## Bet v I/Major latex protein domain-containing protein (LOC100527097) in Glycine max

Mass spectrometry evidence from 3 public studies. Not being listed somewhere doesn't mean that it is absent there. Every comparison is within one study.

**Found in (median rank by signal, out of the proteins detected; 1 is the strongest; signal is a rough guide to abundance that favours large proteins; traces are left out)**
* tofu — no. 770 of 1300 (1 study)
* root — no. 1800 of 5500 (1 study)
* leaf — no. 3000 of 7200 (1 study)